Title: Galacturonic acid

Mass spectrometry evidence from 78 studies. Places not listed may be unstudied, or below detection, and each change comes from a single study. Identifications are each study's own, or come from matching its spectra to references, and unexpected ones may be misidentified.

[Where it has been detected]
• liver (Mus musculus); 7 studies
• urine (Homo sapiens); 5 studies
• feces (Homo sapiens); 5 studies
• blood serum (Mus musculus); 4 studies
• blood plasma (Mus musculus); 3 studies
• liver (Homo sapiens); 2 studies
• blood serum (Homo sapiens); 2 studies
• leaf (Lactuca sativa); 2 studies
• feces (Mus musculus); 2 studies
• seedling (Arabidopsis thaliana); 1 study
• shoot (Arabidopsis thaliana); 1 study
• inflorescence (Arabidopsis thaliana); 1 study
• leaf (Arabidopsis thaliana); 1 study
• root (Arabidopsis thaliana); 1 study
• leaf (Brassica nigra); 1 study
• cultured cells (Breviolum minutum); 1 study
• L1 larva (Caenorhabditis elegans); 1 study
• duodenum (Canis lupus familiaris); 1 study
• ileum (Canis lupus familiaris); 1 study
• colon (Canis lupus familiaris); 1 study
• rectum (Canis lupus familiaris); 1 study
• mother bulb (Corydalis yanhusuo); 1 study
• son bulb (Corydalis yanhusuo); 1 study
• larva (Danio rerio); 1 study
• larva (Duponchelia fovealis); 1 study
• larva (Duponchelia fovealis with Beauveria bassiana); 1 study
• cultured cells (Escherichia coli); 1 study
• feces (Felis catus); 1 study
• MDA-MB-468 cells (Homo sapiens); 1 study
• keratinocytes (Homo sapiens); 1 study
• melanoma cells (Homo sapiens); 1 study
• blood plasma (Homo sapiens); 1 study
• K562 cells (Homo sapiens); 1 study
• feces (Homo sapiens with microbial community); 1 study
• neutrophils (Homo sapiens); 1 study
• colorectal cancer cells (Homo sapiens); 1 study
• rectal tumor (Homo sapiens); 1 study
• U2OS cells (Homo sapiens); 1 study
• HEK293 cells (Homo sapiens); 1 study
• CD8+ T cells (Mus musculus); 1 study
• urine (Mus musculus); 1 study
• urine (Mus musculus with Clostridium sporogenes); 1 study
• cecal contents (Mus musculus with Bacteroides thetaiotaomicron with Clostridium sporogenes with Escherichia coli); 1 study
• cecal contents (Mus musculus with Bacteroides thetaiotaomicron with Clostridium sporogenes with Escherichia coli with Clostridioides difficile); 1 study
• podocytes (Mus musculus); 1 study
• heart ventricle (Mus musculus); 1 study
• skeletal muscle (Mus musculus); 1 study
• subcutaneous adipose tissue (Mus musculus); 1 study
• kidney (Mus musculus); 1 study
• heart (Mus musculus); 1 study
• embryonic liver (Mus musculus); 1 study
• embryonic cerebrospinal fluid (Mus musculus); 1 study
• cecal contents (Mus musculus); 1 study
• extensor digitorum longus muscle (Mus musculus); 1 study
• soleus muscle (Mus musculus); 1 study
• leaf (Oryza sativa); 1 study
• grain (Oryza sativa); 1 study
• leaf (Quercus ilex); 1 study
• root (Quercus ilex); 1 study
• liver (Rattus norvegicus); 1 study
• esophageal epithelium (Rattus norvegicus); 1 study
• right atrium (Rattus norvegicus); 1 study
• adult female worms (Schistosoma mansoni); 1 study
• ovary (Solanum lycopersicum); 1 study
• cultured cells (Symbiodinium microadriaticum); 1 study
• wine (Vitis vinifera); 1 study
• feces (microbial community with Canis lupus familiaris); 1 study

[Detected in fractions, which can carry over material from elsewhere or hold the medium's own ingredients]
• brain, tissue homogenate supernatant (Mus musculus with Staphylococcus aureus); 1 study
• galea, tissue homogenate supernatant (Mus musculus with Staphylococcus aureus); 1 study
• periprosthetic tissue, tissue homogenate supernatant (Mus musculus with Staphylococcus aureus); 1 study
• reactor water, culture medium (microbial community); 1 study

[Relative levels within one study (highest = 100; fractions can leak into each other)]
• Canis lupus familiaris: duodenum 100, ileum 67, colon 20, rectum 12
• Quercus ilex: leaf 100, root 94, acorn 1

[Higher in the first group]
• 4 h fast vs fed, SIRT6 overexpression — serum of 15-month-old male mice — 1.6x (n=6)
• 12 days vs 0 days after inoculation — spent medium from axenic Phaeodactylum tricornutum cultures — 6.7x (n=4)
• day 6 vs day -1 in sham-dosed controls — feces of weaned piglets — 11x (n=4)
• high-cellulose purified diet vs low-fiber purified diet, both with anti-PD-1 — feces of female C57BL/6J mice bearing subcutaneous tumors — 2.7x (n=6)
• high-cellulose purified diet with 8% inulin vs low-fiber purified diet, both with anti-PD-1 — feces of female C57BL/6J mice bearing subcutaneous tumors — 1.7x (n=6)
• R92W-TnT hypertrophic cardiomyopathy mutant vs control — heart tissue of mice from the R92W-TnT hypertrophic cardiomyopathy model line — 1.6x (n=8)
• prenatal rapamycin vs vehicle in Tsc1 knockout — kidneys of newborn (P0) mice — 3.3x (n=5)
• severe vs mild COVID-19 — neutrophils isolated from human blood — 1.5x (n=26)
• AP20187 4 h vs vehicle, ATF4 knockout — human U2OS osteosarcoma cells with AP20187-dimerizable PERK — 2.1x (n=3)

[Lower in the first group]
• high-fat diet for 10 weeks vs chow diet, both in adult mice — blood plasma of male C57BL/6 mice — 1.6x (n=10)
• wild-type vs toxin-deficient C. difficile R20291 infection — cecal contents of gnotobiotic Swiss Webster mice colonized with B. thetaiotaomicron, C. sporogenes and E. coli — 1.8x (n=5)
• 6 weeks after clindamycin with placebo vs baseline — feces of healthy adult domestic shorthair research cats — 6.5x (n=8)
• nephron progenitor Tsc1 knockout vs wild type, both vehicle — kidneys of newborn (P0) mice — 5.3x (n=7)
• starvation (4 h) vs feeding (4 h), both empty vector RNAi — L1 larvae of Caenorhabditis elegans — 2x (n=3)
• green LED (524 nm) vs white fluorescent light, 1 day at 300 µmol/(m2 s) — third leaf of red leaf lettuce (cv. Banchu Red Fire) seedlings grown hydroponically — 1.9x (n=5)
• CSF1-Fc vs saline, both after 24 h fast — liver of adult male C57BL/6J mice — 2.3x (n=4)
• 25 min ischemia with 30 min reperfusion vs non-ischemic control — right atrial tissue of ex vivo Langendorff-perfused rat hearts — 2.2x (n=3)

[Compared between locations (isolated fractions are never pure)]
• leaf vs acorn — Quercus ilex — 160x higher (n=3)